Title: CHLRE_03g199900v5 (eIF-4F 25 kDa subunit), Chlamydomonas reinhardtii

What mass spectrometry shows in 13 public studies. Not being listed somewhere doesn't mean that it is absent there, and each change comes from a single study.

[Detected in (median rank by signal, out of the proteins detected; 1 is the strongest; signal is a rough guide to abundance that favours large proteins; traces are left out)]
- cultured cells	rank 470 of 2600 (11 studies, middle half 430 to 670)

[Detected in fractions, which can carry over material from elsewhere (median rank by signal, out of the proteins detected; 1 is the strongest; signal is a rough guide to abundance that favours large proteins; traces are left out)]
- cultured cells, thylakoids	rank 500 of 2200 (1 study)
- cultured cells, membranes	rank 460 of 1800 (1 study)